**PF3D7_0524000, Karyopherin beta, Plasmodium falciparum**

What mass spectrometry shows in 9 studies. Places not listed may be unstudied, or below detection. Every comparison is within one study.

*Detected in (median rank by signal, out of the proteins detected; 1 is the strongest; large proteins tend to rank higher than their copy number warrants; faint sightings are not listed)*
- stage V gametocytes: no. 120 of 2300 (1 study)
- asexual blood stage (Plasmodium falciparum with Homo sapiens): no. 210 of 5900 (1 study)
- gametocytes: no. 220 of 4300 (1 study)
- cultured cells: no. 200 of 3500 (3 studies, 31 to 230)
- cultured cells (Plasmodium falciparum with Homo sapiens): no. 800 of 2500 (1 study)

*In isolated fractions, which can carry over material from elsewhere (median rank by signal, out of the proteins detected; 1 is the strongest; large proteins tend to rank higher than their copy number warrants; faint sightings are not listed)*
- gametocytes, 45-60% sucrose fraction: no. 200 of 1700 (1 study)
- gametocytes, 35-45% sucrose fraction: no. 340 of 1700 (1 study)
- gametocytes, 25-35% sucrose fraction: no. 360 of 1600 (1 study)

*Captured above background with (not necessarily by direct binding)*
- PF3D7_1451200-GFP pull-down vs control beads, in GFP-trap pull-downs from nuclear extract of mixed-stage asexual Plasmodium falciparum 3D7 parasites: 2.3× (n=4)
- Md1-TurboID with biotin vs untagged wild type, in streptavidin pull-downs from Plasmodium falciparum NF54 gametocytes: 3.2× (n=3)